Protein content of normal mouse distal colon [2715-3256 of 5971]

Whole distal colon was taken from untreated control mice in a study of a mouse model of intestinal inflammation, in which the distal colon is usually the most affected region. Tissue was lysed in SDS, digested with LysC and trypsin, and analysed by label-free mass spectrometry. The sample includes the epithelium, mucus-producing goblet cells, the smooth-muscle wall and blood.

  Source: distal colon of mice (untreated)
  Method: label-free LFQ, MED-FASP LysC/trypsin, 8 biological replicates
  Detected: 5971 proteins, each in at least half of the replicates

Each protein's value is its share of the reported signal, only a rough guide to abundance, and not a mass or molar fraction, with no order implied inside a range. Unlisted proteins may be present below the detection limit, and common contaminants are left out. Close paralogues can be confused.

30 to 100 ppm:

| symbol | protein |
| --- | --- |
| Acox3 | Peroxisomal acyl-coenzyme A oxidase 3 |
| Actr1b | Beta-centractin |
| Adprh | ADP-ribosylhydrolase ARH1 |
| Agpat1 | 1-acyl-sn-glycerol-3-phosphate acyltransferase alpha |
| Aqp1 | Aquaporin-1 |
| Aqr | RNA helicase aquarius |
| Arfgef2 | Brefeldin A-inhibited guanine nucleotide-exchange protein 2 |
| Arfgef3 | Brefeldin A-inhibited guanine nucleotide-exchange protein 3 |
| Arglu1 | Arginine and glutamate-rich protein 1 |
| Arhgef2 | Rho guanine nucleotide exchange factor 2 |
| Arid1a | AT-rich interactive domain-containing protein 1A |
| Atp6v1g1 | V-type proton ATPase subunit G 1 |
| Atxn10 | Ataxin-10 |
| Atxn2 | Ataxin-2 |
| Baiap2l2 | BAR/IMD domain-containing adapter protein 2-like 2 |
| Cds1 | Phosphatidate cytidylyltransferase 1 |
| Cfb | Complement factor B |
| Chmp2a | Charged multivesicular body protein 2a |
| Clu | Clusterin |
| Cmpk2 | UMP-CMP kinase 2, mitochondrial |
| Cobll1 | Cordon-bleu protein-like 1 |
| Cox20 | Cytochrome c oxidase assembly protein COX20, mitochondrial |
| Cpsf3 | Cleavage and polyadenylation specificity factor subunit 3 |
| Cstf1 | Cleavage stimulation factor subunit 1 |
| Dhx30 | ATP-dependent RNA helicase DHX30 |
| Entpd1 | Ectonucleoside triphosphate diphosphohydrolase 1 |
| Epb41 | Protein 4.1 |
| Erg28 | Ergosterol biosynthetic protein 28 homolog |
| Faf1 | FAS-associated factor 1 |
| Fam98a | Protein FAM98A |
| Fkbp15 | FK506-binding protein 15 |
| Galnt5 | Polypeptide N-acetylgalactosaminyltransferase 5 |
| Gatad2a | Transcriptional repressor p66 alpha |
| Gcat | 2-amino-3-ketobutyrate coenzyme A ligase, mitochondrial |
| Gm1123 | CAR-like soluble protein |
| Gnpda1 | Glucosamine-6-phosphate deaminase 1 |
| Gprc5a | Retinoic acid-induced protein 3 |
| Gtpbp1 | GTP-binding protein 1 |
| Gtpbp4 | GTP-binding protein 4 |
| Hspa14 | Heat shock 70 kDa protein 14 |
| Ifi35 | Interferon-induced 35 kDa protein homolog |
| Igbp1 | Immunoglobulin-binding protein 1 |
| Irf6 | Interferon regulatory factor 6 |
| Itgav | Integrin alpha-V |
| Itpk1 | Inositol-tetrakisphosphate 1-kinase |
| Kng1 | Kininogen-1 |
| Lig1 | DNA ligase 1 |
| Lmf1 | Lipase maturation factor 1 |
| Lsm8 | U6 snRNA-associated Sm-like protein LSm8 |
| Lsr | Lipolysis-stimulated lipoprotein receptor |
| Lxn | Latexin |
| Mboat1 | Membrane-bound glycerophospholipid O-acyltransferase 1 |
| Mep1a | Meprin A subunit alpha |
| Mrpl53 | Large ribosomal subunit protein mL53 |
| Msra | Mitochondrial peptide methionine sulfoxide reductase |
| Mtnd5 | NADH-ubiquinone oxidoreductase chain 5 |
| Nceh1 | Neutral cholesterol ester hydrolase 1 |
| Ndufb11 | NADH dehydrogenase [ubiquinone] 1 beta subcomplex subunit 11, mitochondrial |
| Ndufs6 | NADH dehydrogenase [ubiquinone] iron-sulfur protein 6, mitochondrial |
| Nedd4l | E3 ubiquitin-protein ligase NEDD4-like |
| Nif3l1 | NIF3-like protein 1 |
| Nup153 | Nuclear pore complex protein Nup153 |
| Nup188 | Nucleoporin NUP188 |
| Nup50 | Nuclear pore complex protein Nup50 |
| Ostc | Oligosaccharyltransferase complex subunit OSTC |
| Pak1 | Serine/threonine-protein kinase PAK 1 |
| Pam16 | Mitochondrial import inner membrane translocase subunit TIM16 |
| Pcyt2 | Ethanolamine-phosphate cytidylyltransferase |
| Pik3c2a | Phosphatidylinositol 4-phosphate 3-kinase C2 domain-containing subunit alpha |
| Pkp4 | Plakophilin-4 |
| Ppp6r1 | Serine/threonine-protein phosphatase 6 regulatory subunit 1 |
| Praf2 | PRA1 family protein 2 |
| Prodh | Proline dehydrogenase 1, mitochondrial |
| Prpf3 | U4/U6 small nuclear ribonucleoprotein Prp3 |
| Pspc1 | Paraspeckle component 1 |
| Ptprc | Receptor-type tyrosine-protein phosphatase C |
| Ptprf | Receptor-type tyrosine-protein phosphatase F |
| Pum2 | Pumilio homolog 2 |
| Rab4b | Ras-related protein Rab-4B |
| Rabep2 | Rab GTPase-binding effector protein 2 |
| Ralgapa2 | Ral GTPase-activating protein subunit alpha-2 |
| Rbbp9 | Serine hydrolase RBBP9 |
| Ripk3 | Receptor-interacting serine/threonine-protein kinase 3 |
| Rpl37 | Large ribosomal subunit protein eL37 |
| Scyl2 | SCY1-like protein 2 |
| Sf3b6 | Splicing factor 3B subunit 6 |
| Shroom3 | Protein Shroom3 |
| Slc9a1 | Sodium/hydrogen exchanger 1 |
| Smchd1 | Structural maintenance of chromosomes flexible hinge domain-containing protein 1 |
| Smpd2 | Sphingomyelin phosphodiesterase 2 |
| Srp14 | Signal recognition particle 14 kDa protein |
| Strbp | Spermatid perinuclear RNA-binding protein |
| Strn3 | Striatin-3 |
| Stx4 | Syntaxin-4 |
| Surf1 | Surfeit locus protein 1 |
| Tbc1d17 | TBC1 domain family member 17 |
| Tbc1d8b | TBC1 domain family member 8B |
| Tcirg1 | V-type proton ATPase subunit a |
| Tmx2 | Thioredoxin-related transmembrane protein 2 |
| Trappc8 | Trafficking protein particle complex 8 |
| Vps28 | Vacuolar protein sorting-associated protein 28 homolog |

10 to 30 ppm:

| gene | protein name |
| --- | --- |
| 2900026A02Rik | RIKEN cDNA 2900026A02 gene |
| Aak1 | AP2-associated protein kinase 1 |
| Aars2 | Alanine--tRNA ligase, mitochondrial |
| Abcf2 | ATP-binding cassette sub-family F member 2 |
| Abcf3 | ATP-binding cassette sub-family F member 3 |
| Abhd12 | Lysophosphatidylserine lipase ABHD12 |
| Abhd6 | Monoacylglycerol lipase ABHD6 |
| Abraxas2 | BRISC complex subunit Abraxas 2 |
| Ace | Angiotensin-converting enzyme |
| Actl6a | Actin-like protein 6A |
| Adck5 | Uncharacterized aarF domain-containing protein kinase 5 |
| Adcy6 | Adenylate cyclase type 6 |
| Adprs | ADP-ribosylhydrolase ARH3 |
| Afg3l1 | Mitochondrial inner membrane m-AAA protease component AFG3L1 |
| Agps | Alkyldihydroxyacetonephosphate synthase, peroxisomal |
| Agrn | Agrin |
| Ak1 | Adenylate kinase isoenzyme 1 |
| Akap1 | A-kinase anchor protein 1, mitochondrial |
| Akr1b10 | aldose reductase |
| Amfr | E3 ubiquitin-protein ligase AMFR |
| Ankrd13a | Ankyrin repeat domain-containing protein 13A |
| Ankrd50 | Ankyrin repeat domain 50 |
| Ano1 | Anoctamin-1 |
| Ano10 | Anoctamin-10 |
| Apoo | MICOS complex subunit Mic26 |
| Arfip2 | Arfaptin-2 |
| Arhgap18 | Rho GTPase-activating protein 18 |
| Arhgef5 | Rho guanine nucleotide exchange factor 5 |
| Arhgef7 | Rho guanine nucleotide exchange factor 7 |
| Armc1 | Armadillo repeat-containing protein 1 |
| Atg4b | Cysteine protease ATG4B |
| Atp1b3 | Sodium/potassium-transporting ATPase subunit beta-3 |
| Atp2b4 | Plasma membrane calcium-transporting ATPase 4 |
| Atp6v1d | V-type proton ATPase subunit D |
| Atp9a | Probable phospholipid-transporting ATPase IIA |
| Atrx | Transcriptional regulator ATRX |
| B4galt1 | Beta-1,4-galactosyltransferase 1 |
| Babam1 | BRISC and BRCA1-A complex member 1 |
| Bag1 | BAG family molecular chaperone regulator 1 |
| Bid | BH3-interacting domain death agonist |
| Bri3bp | BRI3-binding protein |
| C4b | Complement C4-B |
| Card19 | Caspase recruitment domain-containing protein 19 |
| Cbx5 | Chromobox protein homolog 5 |
| Ccdc6 | Coiled-coil domain-containing protein 6 |
| Cd151 | CD151 antigen |
| Cd34 | Hematopoietic progenitor cell antigen CD34 |
| Cdkn2aip | CDKN2A-interacting protein |
| Cdv3 | Protein CDV3 |
| Ceacam20 | Cell adhesion molecule CEACAM20 |
| Cept1 | Choline/ethanolaminephosphotransferase 1 |
| Cers6 | Ceramide synthase 6 |
| Cert1 | Ceramide transfer protein |
| Cgref1 | Cell growth regulator with EF hand domain protein 1 |
| Chchd4 | Mitochondrial intermembrane space import and assembly protein 40 |
| Chd2 | Chromodomain-helicase-DNA-binding protein 2 |
| Cherp | Calcium homeostasis endoplasmic reticulum protein |
| Chmp1a | Charged multivesicular body protein 1a |
| Chmp3 | Charged multivesicular body protein 3 |
| Chst4 | Carbohydrate sulfotransferase 4 |
| Ciao1 | Probable cytosolic iron-sulfur protein assembly protein CIAO1 |
| Ckm | Creatine kinase M-type |
| Clca3b | Chloride channel accessory 3B |
| Clca4a | Calcium-activated chloride channel regulator 4A |
| Cnksr1 | Connector enhancer of kinase suppressor of Ras 1 |
| Cnn2 | Calponin-2 |
| Cnot9 | CCR4-NOT transcription complex subunit 9 |
| Cnpy3 | Protein canopy homolog 3 |
| Commd3 | COMM domain-containing protein 3 |
| Commd5 | COMM domain-containing protein 5 |
| Coq8b | Atypical kinase COQ8B, mitochondrial |
| Cp | Ceruloplasmin |
| Cpsf2 | Cleavage and polyadenylation specificity factor subunit 2 |
| Cpsf7 | Cleavage and polyadenylation specificity factor subunit 7 |
| Cr1l | Complement component receptor 1-like protein |
| Crat | Carnitine O-acetyltransferase |
| Creld2 | Protein disulfide isomerase Creld2 |
| Crot | Peroxisomal carnitine O-octanoyltransferase |
| Ctnnbl1 | Beta-catenin-like protein 1 |
| Ctps2 | CTP synthase 2 |
| Cwc15 | Spliceosome-associated protein CWC15 homolog |
| Cyb5r1 | NADH-cytochrome b5 reductase 1 |
| Cyp27a1 | Sterol 26-hydroxylase, mitochondrial |
| Cyp2d10 | Cytochrome P450 2D10 |
| Dclk1 | Serine/threonine-protein kinase DCLK1 |
| Dcun1d1 | DCN1-like protein 1 |
| Denr | Density-regulated protein |
| Deptor | DEP domain-containing mTOR-interacting protein |
| Derl1 | Derlin-1 |
| Dhfr | Dihydrofolate reductase |
| Dhx29 | ATP-dependent RNA helicase DHX29 |
| Dhx36 | ATP-dependent DNA/RNA helicase DHX36 |
| Dhx38 | Pre-mRNA-splicing factor ATP-dependent RNA helicase PRP16 |
| Diaph2 | Protein diaphanous homolog 2 |
| Dip2a | Disco-interacting protein 2 homolog A |
| Dis3 | Exosome complex exonuclease RRP44 |
| Dlg3 | Disks large homolog 3 |
| Dnajb1 | DnaJ homolog subfamily B member 1 |
| Dnajb6 | DnaJ homolog subfamily B member 6 |
| Dnajc5 | DnaJ homolog subfamily C member 5 |
| Dock5 | Dedicator of cytokinesis protein 5 |
| Dpf2 | Zinc finger protein ubi-d4 |
| Dpp9 | Dipeptidyl peptidase 9 |
| Drap1 | Dr1-associated corepressor |
| Dst | Dystonin |
| Dtymk | Thymidylate kinase |
| Dusp23 | Dual specificity protein phosphatase 23 |
| Dynlt1 | Dynein light chain Tctex-type 1 |
| Ece1 | Endothelin-converting enzyme 1 |
| Efnb1 | Ephrin-B1 |
| Eif2b2 | Translation initiation factor eIF2B subunit beta |
| Eif2s3y | Eukaryotic translation initiation factor 2 subunit 3, Y-linked |
| Elac2 | Zinc phosphodiesterase ELAC protein 2 |
| Elmo1 | Engulfment and cell motility protein 1 |
| Elp1 | Elongator complex protein 1 |
| Elp3 | Elongator complex protein 3 |
| Eml1 | Echinoderm microtubule-associated protein-like 1 |
| Enoph1 | Enolase-phosphatase E1 |
| Enpp1 | Ectonucleotide pyrophosphatase/phosphodiesterase family member 1 |
| Ephb2 | Ephrin type-B receptor 2 |
| Eps8 | Epidermal growth factor receptor kinase substrate 8 |
| Erbb2 | Receptor tyrosine-protein kinase erbB-2 |
| Exoc5 | Exocyst complex component 5 |
| Exosc10 | Exosome complex component 10 |
| Exosc4 | Exosome complex component RRP41 |
| Faah | Fatty-acid amide hydrolase 1 |
| Fam107b | Protein FAM107B |
| Fam241b | Protein FAM241B |
| Fcho2 | F-BAR domain only protein 2 |
| Fhit | Bis(5'-adenosyl)-triphosphatase |
| Fhod1 | FH1/FH2 domain-containing protein 1 |
| Filip1l | Filamin A-interacting protein 1-like |
| Flot1 | Flotillin-1 |
| Fmr1 | Fragile X messenger ribonucleoprotein 1 |
| Fndc3a | Fibronectin type-III domain-containing protein 3A |
| Fnta | Protein farnesyltransferase/geranylgeranyltransferase type-1 subunit alpha |
| FRRS1 | Ferric-chelate reductase 1 |
| Fscn1 | Fascin |
| Fut4 | Alpha-(1,3)-fucosyltransferase 4 |
| Fxyd3 | FXYD domain-containing ion transport regulator 3 |
| Gadd45gip1 | Large ribosomal subunit protein mL64 |
| Galnt1 | Polypeptide N-acetylgalactosaminyltransferase 1 |
| Gatad2b | Transcriptional repressor p66-beta |
| Gbe1 | 1,4-alpha-glucan-branching enzyme |
| Gca | Grancalcin |
| Gcnt3 | Beta-1,3-galactosyl-O-glycosyl-glycoprotein beta-1,6-N-acetylglucosaminyltransferase 3 |
| Gimap4 | GTPase IMAP family member 4 |
| Git1 | ARF GTPase-activating protein GIT1 |
| Glmp | Glycosylated lysosomal membrane protein |
| Glrx5 | Glutaredoxin-related protein 5, mitochondrial |
| Gmpr2 | GMP reductase 2 |
| Gna14 | Guanine nucleotide-binding protein subunit alpha-14 |
| Gosr1 | Golgi SNAP receptor complex member 1 |
| Grb7 | Growth factor receptor-bound protein 7 |
| Gsdmc3 | Gasdermin-C3 |
| Hars2 | Histidine--tRNA ligase, mitochondrial |
| Heatr1 | HEAT repeat-containing protein 1 |
| Herc2 | E3 ubiquitin-protein ligase HERC2 |
| Herc4 | Probable E3 ubiquitin-protein ligase HERC4 |
| Hgfac | Hepatocyte growth factor activator serine protease |
| Hmox2 | Heme oxygenase 2 |
| Hnf4a | Hepatocyte nuclear factor 4-alpha |
| Hoga1 | 4-hydroxy-2-oxoglutarate aldolase, mitochondrial |
| Hs1bp3 | HCLS1-binding protein 3 |
| Hsdl2 | Hydroxysteroid dehydrogenase-like protein 2 |
| Htra2 | Serine protease HTRA2, mitochondrial |
| Igf2bp2 | Insulin-like growth factor 2 mRNA-binding protein 2 |
| Igkv1-110 | Ig kappa chain V-II region 26-10 |
| Ik | Protein Red |
| Ikbkb | Inhibitor of nuclear factor kappa-B kinase subunit beta |
| Inppl1 | Phosphatidylinositol 3,4,5-trisphosphate 5-phosphatase 2 |
| Ints4 | Integrator complex subunit 4 |
| Irf2bp1 | Interferon regulatory factor 2-binding protein 1 |
| Irf2bp2 | Interferon regulatory factor 2-binding protein 2 |
| Itih1 | Inter-alpha-trypsin inhibitor heavy chain H1 |
| Itpr2 | Inositol 1,4,5-trisphosphate-gated calcium channel ITPR2 |
| Itprid2 | Protein ITPRID2 |
| Khnyn | Protein KHNYN |
| Lactb | Serine beta-lactamase-like protein LACTB, mitochondrial |
| Lama3 | Laminin subunit alpha-3 |
| Lancl2 | LanC-like protein 2 |
| Lars2 | Probable leucine--tRNA ligase, mitochondrial |
| Lclat1 | Lysocardiolipin acyltransferase 1 |
| Ldah | Lipid droplet-associated hydrolase |
| Ldb3 | LIM domain-binding protein 3 |
| Lemd3 | Inner nuclear membrane protein Man1 |
| Lgals2 | Galectin-2 |
| Lgalsl | Galectin-related protein |
| Lmf2 | Lipase maturation factor 2 |
| Lrch4 | Leucine-rich repeat and calponin homology domain-containing protein 4 |
| Lrrc19 | Leucine-rich repeat-containing protein 19 |
| Lrrc40 | Leucine-rich repeat-containing protein 40 |
| Lsm2 | U6 snRNA-associated Sm-like protein LSm2 |
| Lsm6 | U6 snRNA-associated Sm-like protein LSm6 |
| Lsp1 | Lymphocyte-specific protein 1 |
| Ly75 | Lymphocyte antigen 75 |
| Lyz1 | Lysozyme C-1 |
| Man1a1 | Mannosyl-oligosaccharide 1,2-alpha-mannosidase IA |
| Man1a2 | Mannosyl-oligosaccharide 1,2-alpha-mannosidase IB |
| Man2b2 | Epididymis-specific alpha-mannosidase |
| Manba | Beta-mannosidase |
| Mapkapk2 | MAP kinase-activated protein kinase 2 |
| Marchf5 | E3 ubiquitin-protein ligase MARCHF5 |
| Mars2 | Methionine--tRNA ligase, mitochondrial |
| Mbnl2 | Muscleblind-like protein 2 |
| Mboat7 | Membrane-bound acylglycerophosphatidylinositol O-acyltransferase MBOAT7 |
| Mcat | Malonyl-CoA-acyl carrier protein transacylase, mitochondrial |
| Mcee | Methylmalonyl-CoA epimerase, mitochondrial |
| Mcfd2 | Multiple coagulation factor deficiency protein 2 homolog |
| Mcts1 | Malignant T-cell-amplified sequence 1 |
| Mdp1 | Magnesium-dependent phosphatase 1 |
| Mep1b | Meprin A subunit beta |
| Mettl1 | tRNA (guanine-N(7)-)-methyltransferase |
| Mfap4 | Microfibril-associated glycoprotein 4 |
| Mfn1 | Mitofusin-1 |
| Mgat2 | Alpha-1,6-mannosyl-glycoprotein 2-beta-N-acetylglucosaminyltransferase |
| Mgat3 | Beta-1,4-mannosyl-glycoprotein 4-beta-N-acetylglucosaminyltransferase |
| Mindy1 | Ubiquitin carboxyl-terminal hydrolase MINDY-1 |
| Mmaa | Methylmalonic aciduria type A homolog, mitochondrial |
| Mob4 | MOB-like protein phocein |
| Mrpl10 | Large ribosomal subunit protein uL10m |
| Mrpl11 | Large ribosomal subunit protein uL11m |
| Mrpl13 | Large ribosomal subunit protein uL13m |
| Mrpl2 | Large ribosomal subunit protein uL2m |
| Mrpl3 | Large ribosomal subunit protein uL3m |
| Mrps2 | Small ribosomal subunit protein uS2m |
| Mrps22 | Small ribosomal subunit protein mS22 |
| Mrps28 | Small ribosomal subunit protein bS1m |
| Mrps35 | Small ribosomal subunit protein mS35 |
| Mrps5 | Small ribosomal subunit protein uS5m |
| Mrps7 | Small ribosomal subunit protein uS7m |
| Msh2 | DNA mismatch repair protein Msh2 |
| Msh6 | DNA mismatch repair protein Msh6 |
| Msi2 | RNA-binding protein Musashi homolog 2 |
| Mtmr10 | Myotubularin-related protein 10 |
| Mxra7 | Matrix-remodeling-associated protein 7 |
| Myl12a | Myosin, light chain 12A, regulatory, non-sarcomeric |
| Naa10 | N-alpha-acetyltransferase 10 |
| Naa50 | N-alpha-acetyltransferase 50 |
| Naip2 | Baculoviral IAP repeat-containing protein 1b |
| Ncapd2 | Condensin complex subunit 1 |
| Ncoa5 | Nuclear receptor coactivator 5 |
| Ndufaf2 | NADH dehydrogenase [ubiquinone] 1 alpha subcomplex assembly factor 2 |
| Ndufaf3 | NADH dehydrogenase [ubiquinone] 1 alpha subcomplex assembly factor 3 |
| Nelfb | Negative elongation factor B |
| Neu1 | Sialidase-1 |
| Nfkb1 | Nuclear factor NF-kappa-B p105 subunit |
| Nherf2 | Na(+)/H(+) exchange regulatory cofactor NHE-RF2 |
| Nhp2 | H/ACA ribonucleoprotein complex subunit 2 |
| Nisch | Nischarin |
| Nmi | N-myc-interactor |
| Noc3l | Nucleolar complex protein 3 homolog |
| Nolc1 | Nucleolar and coiled-body phosphoprotein 1 |
| Npl | N-acetylneuraminate lyase |
| Nrm | Nurim |
| Nudt14 | Uridine diphosphate glucose pyrophosphatase NUDT14 |
| Nudt5 | ADP-sugar pyrophosphatase |
| Ocln | Occludin |
| Odr4 | Protein odr-4 homolog |
| Pacs2 | Phosphofurin acidic cluster sorting protein 2 |
| Paip1 | Polyadenylate-binding protein-interacting protein 1 |
| Pam | Peptidyl-glycine alpha-amidating monooxygenase |
| Parl | Presenilin-associated rhomboid-like protein, mitochondrial |
| Pbld2 | Phenazine biosynthesis-like domain-containing protein 2 |
| Pbrm1 | Protein polybromo-1 |
| Pcdh1 | Protocadherin 1 |
| Pcyox1l | Prenylcysteine oxidase 1-like |
| Pcyt1a | Choline-phosphate cytidylyltransferase A |
| Pdcd5 | Programmed cell death protein 5 |
| Pdcl3 | Phosducin-like protein 3 |
| Pde3a | cGMP-inhibited 3',5'-cyclic phosphodiesterase 3A |
| Pde4dip | Myomegalin |
| Pdk1 | [Pyruvate dehydrogenase (acetyl-transferring)] kinase isozyme 1, mitochondrial |
| Pex14 | Peroxisomal membrane protein PEX14 |
| Pex16 | Peroxisomal membrane protein PEX16 |
| Pex19 | Peroxisomal biogenesis factor 19 |
| Pfkfb4 | 6-phosphofructo-2-kinase/fructose-2,6-bisphosphatase 4 |
| Pgam5 | Serine/threonine-protein phosphatase PGAM5, mitochondrial |
| Pgap1 | GPI inositol-deacylase |
| Pgghg | Protein-glucosylgalactosylhydroxylysine glucosidase |
| Pggt1b | Geranylgeranyl transferase type-1 subunit beta |
| Phf5a | PHD finger-like domain-containing protein 5A |
| Piezo1 | Piezo-type mechanosensitive ion channel component 1 |
| Pip4k2c | Phosphatidylinositol 5-phosphate 4-kinase type-2 gamma |
| Pithd1 | PITH domain-containing protein 1 |
| Pkn2 | Serine/threonine-protein kinase N2 |
| Plg | Plasminogen |
| Pnkp | Bifunctional polynucleotide phosphatase/kinase |
| Pofut1 | GDP-fucose protein O-fucosyltransferase 1 |
| Pom121 | Nuclear envelope pore membrane protein POM 121 |
| Ppat | Amidophosphoribosyltransferase |
| Ppil1 | Peptidyl-prolyl cis-trans isomerase-like 1 |
| Ppip5k2 | Inositol hexakisphosphate and diphosphoinositol-pentakisphosphate kinase 2 |
| Ppm1b | Protein phosphatase 1B |
| Ppp1r2 | Protein phosphatase inhibitor 2 |
| Ppp4c | Serine/threonine-protein phosphatase 4 catalytic subunit |
| Ppp4r1 | Serine/threonine-protein phosphatase 4 regulatory subunit 1 |
| Prpf38b | Pre-mRNA-splicing factor 38B |
| Prpsap2 | Phosphoribosyl pyrophosphate synthase-associated protein 2 |
| Prss30 | Serine protease 30 |
| Prune1 | Exopolyphosphatase PRUNE1 |
| Psmb8 | Proteasome subunit beta type-8 |
| Psmd10 | 26S proteasome non-ATPase regulatory subunit 10 |
| Psme4 | Proteasome activator complex subunit 4 |
| Pter | N-acetyltaurine hydrolase |
| Ptpmt1 | Phosphatidylglycerophosphatase and protein-tyrosine phosphatase 1 |
| Ptpn23 | Tyrosine-protein phosphatase non-receptor type 23 |
| Pus7 | Pseudouridylate synthase 7 homolog |
| Pygl | Glycogen phosphorylase, liver form |
| Q9CYS6 | Uncharacterized protein C2orf72 homolog |
| Rab11fip1 | Rab11 family-interacting protein 1 |
| Rab4a | Ras-related protein Rab-4A |
| Rabl6 | Rab-like protein 6 |
| Ranbp3 | Ran-binding protein 3 |
| Rbm10 | RNA-binding protein 10 |
| Rbm17 | Splicing factor 45 |
| Rbm22 | Pre-mRNA-splicing factor RBM22 |
| Retreg3 | Reticulophagy regulator 3 |
| Rhot1 | Mitochondrial Rho GTPase 1 |
| Rnf31 | E3 ubiquitin-protein ligase RNF31 |
| Rpia | Ribose-5-phosphate isomerase |
| Rprd1b | Regulation of nuclear pre-mRNA domain-containing protein 1B |
| Rraga/Rragb | Ras-related GTP-binding protein A |
| Rrm1 | Ribonucleoside-diphosphate reductase large subunit |
| Rrp12 | RRP12-like protein |
| RtcA | RNA 3'-terminal phosphate cyclase |
| Rusf1 | RUS family member 1 |
| Safb2 | Scaffold attachment factor B2 |
| Samd9l | Sterile alpha motif domain-containing protein 9-like |
| Scfd2 | Sec1 family domain-containing protein 2 |
| Scly | Selenocysteine lyase |
| Sco1 | Protein SCO1 homolog, mitochondrial |
| Scyl3 | Protein-associating with the carboxyl-terminal domain of ezrin |
| Sdhd | Succinate dehydrogenase [ubiquinone] cytochrome b small subunit, mitochondrial |
| Sf3a2 | Splicing factor 3A subunit 2 |
| Sf3b4 | Splicing factor 3B subunit 4 |
| Sgsh | Heparan N-sulfatase |
| Sh3bgrl | Adapter Sh3bgrl |
| Sh3bgrl2 | SH3 domain-binding glutamic acid-rich-like protein 2 |
| Sh3gl1 | Endophilin-A2 |
| Siae | Sialate O-acetylesterase |
| Sis | Sucrase-isomaltase, intestinal |
| Skic8 | Superkiller complex protein 8 |
| Slc12a6 | Solute carrier family 12 member 6 |
| Slc12a9 | Solute carrier family 12 member 9 |
| Slc25a15 | Mitochondrial ornithine transporter 1 |
| Slc2a1 | Solute carrier family 2, facilitated glucose transporter member 1 |
| Slc37a2 | Glucose-6-phosphate exchanger SLC37A2 |
| Sltm | SAFB-like transcription modulator |
| Smap1 | Stromal membrane-associated protein 1 |
| Smpd4 | Sphingomyelin phosphodiesterase 4 |
| Smug1 | Single-strand selective monofunctional uracil DNA glycosylase |
| Snx27 | Sorting nexin-27 |
| Soat1 | Sterol O-acyltransferase 1 |
| Sorbs3 | Vinexin |
| Sowahc | Ankyrin repeat domain-containing protein SOWAHC |
| Spag9 | C-Jun-amino-terminal kinase-interacting protein 4 |
| Spcs1 | Signal peptidase complex subunit 1 |
| Spint2 | Kunitz-type protease inhibitor 2 |
| Srrm1 | Serine/arginine repetitive matrix protein 1 |
| Srsf9 | Serine/arginine-rich splicing factor 9 |
| Stam | Signal transducing adapter molecule 1 |
| Stambp | STAM-binding protein |
| Stat6 | Signal transducer and transcription activator 6 |
| Stk38 | Serine/threonine-protein kinase 38 |
| Stk4 | Serine/threonine-protein kinase 4 |
| Stx7 | Syntaxin-7 |
| Stxbp1 | Syntaxin-binding protein 1 |
| Sumo1 | Small ubiquitin-related modifier 1 |
| Supv3l1 | ATP-dependent RNA helicase SUPV3L1, mitochondrial |
| Synj1 | Synaptojanin-1 |
| Tamm41 | Phosphatidate cytidylyltransferase, mitochondrial |
| Tbc1d15 | TBC1 domain family member 15 |
| Tbc1d9b | TBC1 domain family member 9B |
| Tbl1xr1 | F-box-like/WD repeat-containing protein TBL1XR1 |
| Tex10 | Testis-expressed protein 10 |
| Thap4 | Peroxynitrite isomerase THAP4 |
| Thbd | Thrombomodulin |
| Thoc1 | THO complex subunit 1 |
| Thoc2 | THO complex subunit 2 |
| Timm8b | Mitochondrial import inner membrane translocase subunit Tim8 B |
| Tiprl | TIP41-like protein |
| Tmem11 | Transmembrane protein 11, mitochondrial |
| Tmem238 | Transmembrane protein 238 |
| Tmem45b | Transmembrane protein 45B |
| Tmem63b | Mechanosensitive cation channel TMEM63B |
| Tmtc3 | Protein O-mannosyl-transferase TMTC3 |
| Tns3 | Tensin-3 |
| Tollip | Toll-interacting protein |
| Tomm5 | Mitochondrial import receptor subunit TOM5 homolog |
| Tpmt | Thiopurine S-methyltransferase |
| Trappc11 | Trafficking protein particle complex subunit 11 |
| Trappc13 | Trafficking protein particle complex subunit 13 |
| Trim2 | Tripartite motif-containing protein 2 |
| Trip10 | Cdc42-interacting protein 4 |
| Trmt2a | tRNA (uracil-5-)-methyltransferase homolog A |
| Tspan15 | Tetraspanin-15 |
| Txn2 | Thioredoxin, mitochondrial |
| Uba3 | NEDD8-activating enzyme E1 catalytic subunit |
| Ube2o | (E3-independent) E2 ubiquitin-conjugating enzyme UBE2O |
| Ube2v2 | Ubiquitin-conjugating enzyme E2 variant 2 |
| Ube4a | Ubiquitin conjugation factor E4 A |
| Ube4b | Ubiquitin conjugation factor E4 B |
| Uchl5 | Ubiquitin carboxyl-terminal hydrolase isozyme L5 |
| Ufd1 | Ubiquitin recognition factor in ER-associated degradation protein 1 |
| Ugt1a6 | UDP-glucuronosyltransferase 1A6 |
| Usp19 | Ubiquitin carboxyl-terminal hydrolase 19 |
| Usp39 | Ubiquitin carboxyl-terminal hydrolase 39 |
| Vcan | Versican core protein |
| Vps13a | Intermembrane lipid transfer protein VPS13A |
| Vps18 | Vacuolar protein sorting-associated protein 18 homolog |
| Vps26b | Vacuolar protein sorting-associated protein 26B |
| Vps26c | Vacuolar protein sorting-associated protein 26C |
| Vps33a | Vacuolar protein sorting-associated protein 33A |
| Vps33b | Vacuolar protein sorting-associated protein 33B |
| Vps36 | Vacuolar protein-sorting-associated protein 36 |
| Vps50 | Syndetin |
| Vps53 | Vacuolar protein sorting-associated protein 53 homolog |
| Vrk1 | Serine/threonine-protein kinase VRK1 |
| Vsig10 | V-set and immunoglobulin domain-containing protein 10 |
| Washc4 | WASH complex subunit 4 |
| Washc5 | WASH complex subunit 5 |
| Wasl | Actin nucleation-promoting factor WASL |
| Wdr11 | WD repeat-containing protein 11 |
| Wdr26 | WD repeat-containing protein 26 |
| Wdr77 | Methylosome protein WDR77 |
| Wipf1 | WAS/WASL-interacting protein family member 1 |
| Wwp2 | NEDD4-like E3 ubiquitin-protein ligase WWP2 |
| Xpo4 | Exportin-4 |
| Yars2 | Tyrosine--tRNA ligase, mitochondrial |
| Ybx2 | Y-box-binding protein 2 |
| Yes1 | Tyrosine-protein kinase Yes |
| Yipf4 | Protein YIPF4 |
| Yipf5 | Protein YIPF5 |
| Yme1l1 | ATP-dependent zinc metalloprotease YME1L1 |
| Zbtb7b | Zinc finger and BTB domain-containing protein 7B |
| Zfpl1 | Zinc finger protein-like 1 |
| Zfr | Zinc finger RNA-binding protein |
| Znf326 | DBIRD complex subunit ZNF326 |
| Znfx1 | NFX1-type zinc finger-containing protein 1 |
| Zw10 | Centromere/kinetochore protein zw10 homolog |